J domain-containing protein (OsJ_27983), Oryza sativa

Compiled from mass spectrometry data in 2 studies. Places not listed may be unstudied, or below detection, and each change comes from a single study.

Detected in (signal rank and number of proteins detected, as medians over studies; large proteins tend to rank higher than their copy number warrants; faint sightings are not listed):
* seed: #2400 of 6000 (1 study)
* leaf: #4600 of 9100 (2 studies, 3800 to 5500)

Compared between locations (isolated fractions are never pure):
* seed vs leaf, in Oryza sativa: 1.7x higher (n=3)